Drosophila melanogaster BcDNA:RE30174 (CG16985 protein)

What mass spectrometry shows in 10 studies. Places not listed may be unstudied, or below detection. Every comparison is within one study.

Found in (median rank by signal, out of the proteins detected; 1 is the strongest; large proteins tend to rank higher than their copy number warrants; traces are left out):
- whole body [no. 830 of 4300 (2 studies, 620 to 1000)]
- head [no. 1200 of 5100 (2 studies, 940 to 1500)]
- flight muscle [no. 1200 of 2200 (1 study)]
- prepupa [no. 2700 of 6900 (1 study)]
- testis [no. 3300 of 5700 (1 study)]

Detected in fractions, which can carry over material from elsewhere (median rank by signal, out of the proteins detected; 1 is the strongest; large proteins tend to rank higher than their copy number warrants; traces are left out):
- L2-4 cells, soluble nuclear extract [no. 880 of 3800 (1 study)]

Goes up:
- fat body of third instar Drosophila melanogaster larvae | POLγ exonuclease-deficient mtDNA mutator vs tamas wild-type control | 2.2-fold (n=4)
- whole third instar Drosophila melanogaster larvae | heterozygous atg2 mutation vs mtDNA mutator alone | 1.8-fold (n=4)
- whole third instar Drosophila melanogaster larvae | heterozygous dilp1 mutation vs mtDNA mutator alone | 1.6-fold (n=4)

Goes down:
- wing imaginal discs of third-instar larvae of Drosophila melanogaster | RpS3 heterozygous mutant vs wild type | 1.7-fold (n=3)

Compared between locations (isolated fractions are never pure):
- Drosophila melanogaster | jump muscle vs flight muscle | 1.5-fold lower (n=2)